== Pseudomonas aeruginosa PA2469 Probable transcriptional regulator [Q9I113] ==

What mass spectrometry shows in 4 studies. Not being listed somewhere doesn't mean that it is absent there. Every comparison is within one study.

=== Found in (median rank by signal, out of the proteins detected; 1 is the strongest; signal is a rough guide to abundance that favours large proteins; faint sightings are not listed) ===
• cultured cells (Pseudomonas aeruginosa with Pseudomonas phage WCHPA-P1); no. 1800 of 3400 (1 study)
• cultured cells; no. 2400 of 4000 (2 studies)

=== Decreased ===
• Pseudomonas aeruginosa PAO1 cells | 10 µM D3 vs DMSO | 1.5× (n=4)